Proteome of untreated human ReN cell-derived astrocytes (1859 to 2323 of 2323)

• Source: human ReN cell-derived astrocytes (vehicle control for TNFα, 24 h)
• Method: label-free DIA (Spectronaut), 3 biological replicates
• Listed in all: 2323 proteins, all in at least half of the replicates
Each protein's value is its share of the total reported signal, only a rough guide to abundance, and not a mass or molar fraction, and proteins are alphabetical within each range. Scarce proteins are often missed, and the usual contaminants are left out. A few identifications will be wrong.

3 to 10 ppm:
• AARS2 Alanine--tRNA ligase, mitochondrial
• ABCE1 ATP-binding cassette sub-family E member 1
• ACO1 Cytoplasmic aconitate hydratase
• ADAM10 Disintegrin and metalloproteinase domain-containing protein 10
• ADAR Double-stranded RNA-specific adenosine deaminase
• ADO 2-aminoethanethiol dioxygenase
• ADPRHL2
• AGO1 Protein argonaute-1
• ALG2 Alpha-1,3/1,6-mannosyltransferase ALG2
• ANO6 Anoctamin-6
• APPL1 DCC-interacting protein 13-alpha
• ARFGEF1 Brefeldin A-inhibited guanine nucleotide-exchange protein 1
• ARHGAP30 Rho GTPase-activating protein 30
• ARMCX3 Armadillo repeat-containing X-linked protein 3
• ARPC1B Actin-related protein 2/3 complex subunit 1B
• ASCC3 Activating signal cointegrator 1 complex subunit 3
• ASMTL Probable bifunctional dTTP/UTP pyrophosphatase/methyltransferase protein
• ASPH Aspartyl/asparaginyl beta-hydroxylase
• ATAT1 Alpha-tubulin N-acetyltransferase 1
• ATL1 Atlastin-1
• BAG2 BAG family molecular chaperone regulator 2
• BAIAP2 BAR/IMD domain-containing adapter protein 2
• BAZ1B Tyrosine-protein kinase BAZ1B
• BCAT1 Branched-chain-amino-acid aminotransferase, cytosolic
• BCAT2 Branched-chain-amino-acid aminotransferase, mitochondrial
• BLVRB Flavin reductase (NADPH)
• BUD31 Protein BUD31 homolog
• C9orf142
• CAPN5 Calpain-5
• CARMIL1 F-actin-uncapping protein LRRC16A
• CD320 CD320 antigen
• CHMP4B Charged multivesicular body protein 4b
• CLPX ATP-dependent clpX-like chaperone, mitochondrial
• COL8A1 Collagen alpha-1(VIII) chain
• COMMD3 COMM domain-containing protein 3
• COPS5 COP9 signalosome complex subunit 5
• COPS8 COP9 signalosome complex subunit 8
• CRKL Crk-like protein
• CROT Peroxisomal carnitine O-octanoyltransferase
• CSK Tyrosine-protein kinase CSK
• CTBP2 C-terminal-binding protein 2
• CUL1 Cullin-1
• CUL5 Cullin-5
• CWC15 Spliceosome-associated protein CWC15 homolog
• CXADR Coxsackievirus and adenovirus receptor
• DCPS m7GpppX diphosphatase
• DDX27 Probable ATP-dependent RNA helicase DDX27
• DDX54 ATP-dependent RNA helicase DDX54
• DERA Deoxyribose-phosphate aldolase
• DHODH Dihydroorotate dehydrogenase (quinone), mitochondrial
• DIABLO Diablo IAP-binding mitochondrial protein
• DNAJB2 DnaJ homolog subfamily B member 2
• DNPEP Aspartyl aminopeptidase
• DOCK1 Dedicator of cytokinesis protein 1
• DSCR3
• DSP Desmoplakin
• DYNC1LI1 Cytoplasmic dynein 1 light intermediate chain 1
• EARS2 Nondiscriminating glutamyl-tRNA synthetase EARS2, mitochondrial
• EDC4 Enhancer of mRNA-decapping protein 4
• EIF2B5 Translation initiation factor eIF2B subunit epsilon
• EIF3M Eukaryotic translation initiation factor 3 subunit M
• ELOC Elongin-C
• ELP3 Elongator complex protein 3
• EML2 Echinoderm microtubule-associated protein-like 2
• ENOPH1 Enolase-phosphatase E1
• EPB41L3 Band 4.1-like protein 3
• EPS15 Epidermal growth factor receptor substrate 15
• EXD2 Exonuclease 3'-5' domain-containing protein 2
• EXOSC4 Exosome complex component RRP41
• FAM49B
• FBXL20 F-box/LRR-repeat protein 20
• FEN1 Flap endonuclease 1
• FHL3 Four and a half LIM domains protein 3
• FRMD5 FERM domain-containing protein 5
• FRYL Protein furry homolog-like
• GBP1 Guanylate-binding protein 1
• GFM1 Elongation factor G, mitochondrial
• GGCT Gamma-glutamylcyclotransferase
• GLRX3 Glutaredoxin-3
• GMDS GDP-mannose 4,6 dehydratase
• GMPPB Mannose-1-phosphate guanylyltransferase catalytic subunit beta
• GOLGA2 Golgin subfamily A member 2
• GORASP2 Golgi reassembly-stacking protein 2
• GPX4 Phospholipid hydroperoxide glutathione peroxidase GPX4
• GRWD1 Glutamate-rich WD repeat-containing protein 1
• GSK3A Glycogen synthase kinase-3 alpha
• GTF2F2 General transcription factor IIF subunit 2
• GTF3C4 General transcription factor 3C polypeptide 4
• HDDC2 5'-deoxynucleotidase HDDC2
• HEBP1 Heme-binding protein 1
• HERC4 Probable E3 ubiquitin-protein ligase HERC4
• HIP1 Huntingtin-interacting protein 1
• HNRNPLL Heterogeneous nuclear ribonucleoprotein L-like
• IKBIP Inhibitor of nuclear factor kappa-B kinase-interacting protein
• ITGB4 Integrin beta-4
• LARP4B La-related protein 4B
• LAS1L Ribosomal biogenesis protein LAS1L
• LBR Delta(14)-sterol reductase LBR
• LNPEP Leucyl-cystinyl aminopeptidase
• LSM14A Protein LSM14 homolog A
• LYPLA2 Acyl-protein thioesterase 2
• LYPLAL1 Lysophospholipase-like protein 1
• MAPK14 Mitogen-activated protein kinase 14
• MIPEP Mitochondrial intermediate peptidase
• MP68
• MPZL1 Myelin protein zero-like protein 1
• MRPL27 Large ribosomal subunit protein bL27m
• MRPL39 Large ribosomal subunit protein mL39
• MRPL53 Large ribosomal subunit protein mL53
• MRPS22 Small ribosomal subunit protein mS22
• MRPS24 Small ribosomal subunit protein uS3m
• MRPS28 Small ribosomal subunit protein bS1m
• MRPS30 Large ribosomal subunit protein mL65
• MTOR Serine/threonine-protein kinase mTOR
• MTR Methionine synthase
• MYD88 Myeloid differentiation primary response protein MyD88
• NCBP1 Nuclear cap-binding protein subunit 1
• NDUFAF7 Protein arginine methyltransferase NDUFAF7, mitochondrial
• NFS1 Cysteine desulfurase
• NIF3L1 NIF3-like protein 1
• NOC2L Nucleolar complex protein 2 homolog
• NOP2 28S rRNA (cytosine(4447)-C(5))-methyltransferase
• NOVA1 RNA-binding protein Nova-1
• NPC1 NPC intracellular cholesterol transporter 1
• NPEPL1 Probable aminopeptidase NPEPL1
• NUBP1 Cytosolic Fe-S cluster assembly factor NUBP1
• NUP188 Nucleoporin NUP188
• NUP205 Nuclear pore complex protein Nup205
• OSBP Oxysterol-binding protein 1
• OSBPL8 Oxysterol-binding protein-related protein 8
• PARP4 Protein mono-ADP-ribosyltransferase PARP4
• PAWR PRKC apoptosis WT1 regulator protein
• PCK2 Phosphoenolpyruvate carboxykinase [GTP], mitochondrial
• PDCD4 Programmed cell death protein 4
• PDS5A Sister chromatid cohesion protein PDS5 homolog A
• PFDN2 Prefoldin subunit 2
• PIGS GPI-anchor transamidase component PIGS
• PITPNM1 Membrane-associated phosphatidylinositol transfer protein 1
• PKN1 Serine/threonine-protein kinase N1
• PLCD1 1-phosphatidylinositol 4,5-bisphosphate phosphodiesterase delta-1
• POLDIP3 Polymerase delta-interacting protein 3
• POLR2H DNA-directed RNA polymerases I, II, and III subunit RPABC3
• PPIH Peptidyl-prolyl cis-trans isomerase H
• PPME1 Protein phosphatase methylesterase 1
• PPP1R18 Phostensin
• PPP4R1 Serine/threonine-protein phosphatase 4 regulatory subunit 1
• PRPF40A Pre-mRNA-processing factor 40 homolog A
• PRRC2C Protein PRRC2C
• PTK2 Focal adhesion kinase 1
• PVR Poliovirus receptor
• PXN Paxillin
• RAB29 Ras-related protein Rab-7L1
• RANBP3 Ran-binding protein 3
• RAVER1 Ribonucleoprotein PTB-binding 1
• RBBP9 Serine hydrolase RBBP9
• RBM17 Splicing factor 45
• RBM8A RNA-binding protein 8A
• RBMXL1 RNA binding motif protein, X-linked-like-1
• RILPL1 RILP-like protein 1
• RPF2 Ribosome production factor 2 homolog
• SAMHD1 Deoxynucleoside triphosphate triphosphohydrolase SAMHD1
• SART1 U4/U6.U5 tri-snRNP-associated protein 1
• SEL1L Protein sel-1 homolog 1
• SHPK Sedoheptulokinase
• SKIV2L
• SKIV2L2
• SMPD4 Sphingomyelin phosphodiesterase 4
• SUMF1 Formylglycine-generating enzyme
• SURF4 Surfeit locus protein 4
• SVIL Supervillin
• TBC1D15 TBC1 domain family member 15
• TBC1D9B TBC1 domain family member 9B
• TBCC Tubulin-specific chaperone C
• TBL2 Transducin beta-like protein 2
• TCF25 Ribosome quality control complex subunit TCF25
• TGFB1I1 Transforming growth factor beta-1-induced transcript 1 protein
• TIPRL TIP41-like protein
• TOMM34 Mitochondrial import receptor subunit TOM34
• TPRKB EKC/KEOPS complex subunit TPRKB
• TRAPPC1 Trafficking protein particle complex subunit 1
• TRMT1 tRNA (guanine(26)-N(2))-dimethyltransferase
• TSPO
• UBL4A Ubiquitin-like protein 4A
• UBXN6 UBX domain-containing protein 6
• UCHL5 Ubiquitin carboxyl-terminal hydrolase isozyme L5
• UFM1 Ubiquitin-fold modifier 1
• UQCC2 Ubiquinol-cytochrome c reductase complex assembly factor 2
• VPS13A Intermembrane lipid transfer protein VPS13A
• VPS13C Intermembrane lipid transfer protein VPS13C
• VPS16 Vacuolar protein sorting-associated protein 16 homolog
• VPS25 Vacuolar protein-sorting-associated protein 25
• VPS26B Vacuolar protein sorting-associated protein 26B
• VPS33A Vacuolar protein sorting-associated protein 33A
• VPS51 Vacuolar protein sorting-associated protein 51 homolog
• VPS53 Vacuolar protein sorting-associated protein 53 homolog
• XAB2 Pre-mRNA-splicing factor SYF1
• XPO7 Exportin-7
• XRN2 5'-3' exoribonuclease 2
• YIPF4 Protein YIPF4
• YIPF5 Protein YIPF5
• YTHDF2 YTH domain-containing family protein 2

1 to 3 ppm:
• ABCB10 ATP-binding cassette sub-family B member 10, mitochondrial
• ABCC4 ATP-binding cassette sub-family C member 4
• ABCD1 ATP-binding cassette sub-family D member 1
• ABHD14B Putative protein-lysine deacylase ABHD14B
• ACAD11 Acyl-CoA dehydrogenase family member 11
• ACBD3 Golgi resident protein GCP60
• ACOX3 Peroxisomal acyl-coenzyme A oxidase 3
• ACSL3 Fatty acid CoA ligase Acsl3
• ADPGK ADP-dependent glucokinase
• AKAP8L A-kinase anchor protein 8-like
• AKT1 RAC-alpha serine/threonine-protein kinase
• ANKRD17 Ankyrin repeat domain-containing protein 17
• ARFGAP1 ADP-ribosylation factor GTPase-activating protein 1
• ARHGEF12 Rho guanine nucleotide exchange factor 12
• ARPIN Arpin
• B2M Beta-2-microglobulin
• BABAM2 BRISC and BRCA1-A complex member 2
• BCL2L13 Bcl-2-like protein 13
• BDH1 D-beta-hydroxybutyrate dehydrogenase, mitochondrial
• BLOC1S1 Biogenesis of lysosome-related organelles complex 1 subunit 1
• BOP1 Ribosome biogenesis protein BOP1
• BRIX1 Ribosome biogenesis protein BRX1 homolog
• BTAF1 TATA-binding protein-associated factor 172
• BTF3 Transcription factor BTF3
• BUD23 18S rRNA (guanine-N(7))-methyltransferase
• C16orf58
• CAB39 Calcium-binding protein 39
• CASK Peripheral plasma membrane protein CASK
• CDC73 Parafibromin
• CDK11B Cyclin-dependent kinase 11B
• CEP170 Centrosomal protein of 170 kDa
• CHERP Calcium homeostasis endoplasmic reticulum protein
• CLIP1 CAP-Gly domain-containing linker protein 1
• CLPTM1L Lipid scramblase CLPTM1L
• CMSS1 Protein CMSS1
• CNOT9 CCR4-NOT transcription complex subunit 9
• COL4A1 Collagen alpha-1(IV) chain
• COMMD5 COMM domain-containing protein 5
• COQ8B Atypical kinase COQ8B, mitochondrial
• CSNK1A1 Casein kinase I isoform alpha
• CTPS1 CTP synthase 1
• CUL2 Cullin-2
• CWF19L1 CWF19-like protein 1
• CYP20A1 Cytochrome P450 20A1
• DDX47 Probable ATP-dependent RNA helicase DDX47
• DDX50 ATP-dependent RNA helicase DDX50
• DHCR24 Delta(24)-sterol reductase
• DHX29 ATP-dependent RNA helicase DHX29
• DHX36 ATP-dependent DNA/RNA helicase DHX36
• DIS3 Exosome complex exonuclease RRP44
• DIS3L2 DIS3-like exonuclease 2
• DLG1 Disks large homolog 1
• DYNC2H1 Cytoplasmic dynein 2 heavy chain 1
• EFL1 Elongation factor-like GTPase 1
• EIF2B1 Translation initiation factor eIF2B subunit alpha
• EIF4G3 Eukaryotic translation initiation factor 4 gamma 3
• EML3 Echinoderm microtubule-associated protein-like 3
• EPB41L2 Band 4.1-like protein 2
• FAM213B
• FDFT1 Squalene synthase
• FNDC3A Fibronectin type-III domain-containing protein 3A
• FOCAD Focadhesin
• FUCA2 Plasma alpha-L-fucosidase
• GALNS N-acetylgalactosamine-6-sulfatase
• GBF1 Golgi-specific brefeldin A-resistance guanine nucleotide exchange factor 1
• GDAP2 Ganglioside-induced differentiation-associated protein 2
• GEMIN5 Gem-associated protein 5
• GFPT1 Glutamine--fructose-6-phosphate aminotransferase [isomerizing] 1
• GLA Alpha-galactosidase A
• GNAI1 Guanine nucleotide-binding protein G(i) subunit alpha-1
• H6PD GDH/6PGL endoplasmic bifunctional protein
• HCCS Holocytochrome c-type synthase
• HEATR1 HEAT repeat-containing protein 1
• HEATR3 HEAT repeat-containing protein 3
• HKDC1 Hexokinase HKDC1
• IFT74 Intraflagellar transport protein 74 homolog
• INTS3 Integrator complex subunit 3
• IPO8 Importin-8
• IRF9 Interferon regulatory factor 9
• KIAA1468
• KIF13A Kinesin-like protein KIF13A
• KPNA1 Importin subunit alpha-5
• LAMC1 Laminin subunit gamma-1
• LIG3 DNA ligase 3
• LRWD1 Leucine-rich repeat and WD repeat-containing protein 1
• MCU Calcium uniporter protein, mitochondrial
• MED1 Mediator of RNA polymerase II transcription subunit 1
• MEMO1 Protein MEMO1
• MFN1 Mitofusin-1
• MIA3 Transport and Golgi organization protein 1 homolog
• MON2 Protein MON2 homolog
• MPI Mannose-6-phosphate isomerase
• MRE11 Double-strand break repair protein MRE11
• MRPL16 Large ribosomal subunit protein uL16m
• MRPL28 Large ribosomal subunit protein bL28m
• MRPL44 Large ribosomal subunit protein mL44
• MRPL50 Large ribosomal subunit protein mL50
• MSH2 DNA mismatch repair protein Msh2
• MTMR1 Phosphatidylinositol-3-phosphate phosphatase MTMR1
• MYO5A Unconventional myosin-Va
• NACC1 Nucleus accumbens-associated protein 1
• NCK1 SH2/SH3 adapter protein NCK1
• NF1 Neurofibromin
• NLRX1 NLR family member X1
• NOP16 Nucleolar protein 16
• NRBP1 Nuclear receptor-binding protein
• NRP1 Neuropilin-1
• NT5C2 Cytosolic purine 5'-nucleotidase
• NUB1 NEDD8 ultimate buster 1
• NUDCD2 NudC domain-containing protein 2
• NUDT19 Acyl-coenzyme A diphosphatase NUDT19
• NUP214 Nuclear pore complex protein Nup214
• NUP54 Nucleoporin p54
• OSBPL9 Oxysterol-binding protein-related protein 9
• PACS1 Phosphofurin acidic cluster sorting protein 1
• PACS2 Phosphofurin acidic cluster sorting protein 2
• PBRM1 Protein polybromo-1
• PDXK Pyridoxal kinase
• PFDN5 Prefoldin subunit 5
• PHF5A PHD finger-like domain-containing protein 5A
• PHLDB1 Pleckstrin homology-like domain family B member 1
• PI4K2A Phosphatidylinositol 4-kinase type 2-alpha
• PIGK GPI-anchor transamidase
• PIK3R4 Phosphoinositide 3-kinase regulatory subunit 4
• PIP4K2A Phosphatidylinositol 5-phosphate 4-kinase type-2 alpha
• PNPLA6 Patatin-like phospholipase domain-containing protein 6
• PPAT Amidophosphoribosyltransferase
• PPIG Peptidyl-prolyl cis-trans isomerase G
• PPP1R21 Protein phosphatase 1 regulatory subunit 21
• PPP4C Serine/threonine-protein phosphatase 4 catalytic subunit
• PPP6R2 Serine/threonine-protein phosphatase 6 regulatory subunit 2
• PRKAR1A cAMP-dependent protein kinase type I-alpha regulatory subunit
• PRPF3 U4/U6 small nuclear ribonucleoprotein Prp3
• PTPN9 Tyrosine-protein phosphatase non-receptor type 9
• RABL6 Rab-like protein 6
• RANBP6 Ran-binding protein 6
• RARS2 Probable arginine--tRNA ligase, mitochondrial
• RASA3 Ras GTPase-activating protein 3
• RCL1 RNA 3'-terminal phosphate cyclase-like protein
• RETREG2 Reticulophagy regulator 2
• RNF181 E3 ubiquitin-protein ligase RNF181
• RRP15 RRP15-like protein
• SARM1 NAD(+) hydrolase SARM1
• SCFD2 Sec1 family domain-containing protein 2
• SCLY Selenocysteine lyase
• SCYL2 SCY1-like protein 2
• SEC23IP SEC23-interacting protein
• SEC24A Protein transport protein Sec24A
• SH3GLB2 Endophilin-B2
• SLC27A1 Long-chain fatty acid transport protein 1
• SLC35A4
• SLC39A14 Metal cation symporter ZIP14
• SLC4A7 Sodium bicarbonate cotransporter 3
• SMAD3 Mothers against decapentaplegic homolog 3
• SMARCA4 SWI/SNF-related matrix-associated actin-dependent regulator of chromatin subfamily A member 4
• SMCHD1 Structural maintenance of chromosomes flexible hinge domain-containing protein 1
• SMG8 Nonsense-mediated mRNA decay factor SMG8
• SNX14 Sorting nexin-14
• SPATA20 Spermatogenesis-associated protein 20
• SPG7 Mitochondrial inner membrane m-AAA protease component paraplegin
• SPTLC2 Serine palmitoyltransferase 2
• STAM Signal transducing adapter molecule 1
• STK11IP Serine/threonine-protein kinase 11-interacting protein
• STRN4 Striatin-4
• SUN1 SUN domain-containing protein 1
• SUPT5H Transcription elongation factor SPT5
• SUPT6H Transcription elongation factor SPT6
• TAB1 TGF-beta-activated kinase 1 and MAP3K7-binding protein 1
• TACC1 Transforming acidic coiled-coil-containing protein 1
• TAP2 Antigen peptide transporter 2
• TARS2 Threonine--tRNA ligase, mitochondrial
• TBC1D13 TBC1 domain family member 13
• TEX264 Testis-expressed protein 264
• THNSL1 Threonine synthase-like 1
• THOC1 THO complex subunit 1
• THOC2 THO complex subunit 2
• TIMM50 Mitochondrial import inner membrane translocase subunit TIM50
• TLE4 Transducin-like enhancer protein 4
• TMTC3 Protein O-mannosyl-transferase TMTC3
• TOR1B Torsin-1B
• TRAFD1 TRAF-type zinc finger domain-containing protein 1
• TRAPPC5 Trafficking protein particle complex subunit 5
• TRRAP Transformation/transcription domain-associated protein
• TSG101 Tumor susceptibility gene 101 protein
• TSSC4 U5 small nuclear ribonucleoprotein TSSC4
• TUBG1 Tubulin gamma-1 chain
• TXNDC9 Thioredoxin domain-containing protein 9
• UBE4A Ubiquitin conjugation factor E4 A
• UBQLN1 Ubiquilin-1
• UBR5 E3 ubiquitin-protein ligase UBR5
• UNC45A Protein unc-45 homolog A
• UPF2 Regulator of nonsense transcripts 2
• UTP20 Small subunit processome component 20 homolog
• VBP1 Prefoldin subunit 3
• VPS11 Vacuolar protein sorting-associated protein 11 homolog
• VPS33B Vacuolar protein sorting-associated protein 33B
• VPS52 Vacuolar protein sorting-associated protein 52 homolog
• WDR12 Ribosome biogenesis protein WDR12
• WDR36 WD repeat-containing protein 36
• XPO5 Exportin-5
• ZC3H18 Zinc finger CCCH domain-containing protein 18
• ZC3HAV1 Zinc finger CCCH-type antiviral protein 1
• ZW10 Centromere/kinetochore protein zw10 homolog

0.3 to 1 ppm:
• AFAP1 Actin filament-associated protein 1
• AKT2 RAC-beta serine/threonine-protein kinase
• ARAP1 Arf-GAP with Rho-GAP domain, ANK repeat and PH domain-containing protein 1
• ATG7 Ubiquitin-like modifier-activating enzyme ATG7
• BMP1 Bone morphogenetic protein 1
• CCDC85C Coiled-coil domain-containing protein 85C
• CHAMP1 Chromosome alignment-maintaining phosphoprotein 1
• CHUK Inhibitor of nuclear factor kappa-B kinase subunit alpha
• CSTF3 Cleavage stimulation factor subunit 3
• EFHD2 EF-hand domain-containing protein D2
• ERAP2 Endoplasmic reticulum aminopeptidase 2
• FAM160B1
• FBXO7 F-box only protein 7
• GIT1 ARF GTPase-activating protein GIT1
• GTF3C1 General transcription factor 3C polypeptide 1
• HEBP2 Heme-binding protein 2
• IFIT5 Interferon-induced protein with tetratricopeptide repeats 5
• INTS6 Integrator complex subunit 6
• KDM3B Lysine-specific demethylase 3B
• KIAA0391
• MCM2 DNA replication licensing factor MCM2
• MCM3 DNA replication licensing factor MCM3
• MDN1 Midasin
• NAA25 N-alpha-acetyltransferase 25, NatB auxiliary subunit
• NDUFAF4 NADH dehydrogenase [ubiquinone] 1 alpha subcomplex assembly factor 4
• NIFK MKI67 FHA domain-interacting nucleolar phosphoprotein
• NRDC Nardilysin
• OTUD4 OTU domain-containing protein 4
• P4HA2 Prolyl 4-hydroxylase subunit alpha-2
• PANK4 4'-phosphopantetheine phosphatase
• PARVA Alpha-parvin
• PBLD Phenazine biosynthesis-like domain-containing protein
• PDS5B Sister chromatid cohesion protein PDS5 homolog B
• PGS1 CDP-diacylglycerol--glycerol-3-phosphate 3-phosphatidyltransferase, mitochondrial
• PIK3C2A Phosphatidylinositol 4-phosphate 3-kinase C2 domain-containing subunit alpha
• PNO1 RNA-binding protein PNO1
• PRPF38B Pre-mRNA-splicing factor 38B
• PTPN1 Tyrosine-protein phosphatase non-receptor type 1
• RBBP5 Retinoblastoma-binding protein 5
• RFC3 Replication factor C subunit 3
• RNF213 E3 ubiquitin-protein ligase RNF213
• RPS6KA4 Ribosomal protein S6 kinase alpha-4
• SDR39U1 Epimerase family protein SDR39U1
• SERINC1 Serine incorporator 1
• SPR Sepiapterin reductase
• SRPK2 SRSF protein kinase 2
• SUPV3L1 ATP-dependent RNA helicase SUPV3L1, mitochondrial
• TRMT5 tRNA (guanine(37)-N(1))-methyltransferase
• TSEN34 tRNA-splicing endonuclease subunit Sen34
• UAP1 UDP-N-acetylhexosamine pyrophosphorylase
• URB1 Nucleolar pre-ribosomal-associated protein 1
• WFS1 Wolframin
• YY1 Transcriptional repressor protein YY1
• ZCCHC3 Zinc finger CCHC domain-containing protein 3

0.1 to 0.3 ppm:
• AFDN Afadin
• ANAPC1 Anaphase-promoting complex subunit 1
• BAG5 BAG family molecular chaperone regulator 5
• BIRC6 Dual E2 ubiquitin-conjugating enzyme/E3 ubiquitin-protein ligase BIRC6
• MCMBP Mini-chromosome maintenance complex-binding protein
• OGT UDP-N-acetylglucosamine--peptide N-acetylglucosaminyltransferase 110 kDa subunit
• TRIO Triple functional domain protein